# RPL12-2, Large ribosomal subunit protein bL12c, Oryza sativa [O22386]

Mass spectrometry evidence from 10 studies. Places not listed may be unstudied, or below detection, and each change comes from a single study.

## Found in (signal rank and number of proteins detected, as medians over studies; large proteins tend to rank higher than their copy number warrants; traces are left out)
* seedling [rank 68 of 4200 (1 study)]
* shoot (Oryza sativa with Rhizoctonia solani) [rank 370 of 4300 (1 study)]
* leaf [rank 480 of 4500 (8 studies, middle half 88 to 1500)]
* shoot [rank 500 of 4300 (1 study)]
* leaf (Oryza sativa with Magnaporthe oryzae) [rank 930 of 1600 (1 study)]

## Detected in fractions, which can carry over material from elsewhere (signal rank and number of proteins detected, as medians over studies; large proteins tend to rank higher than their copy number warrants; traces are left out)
* shoot, extracellular vesicles [rank 840 of 3900 (1 study)]
* shoot, extracellular vesicles (Oryza sativa with Rhizoctonia solani) [rank 910 of 3300 (1 study)]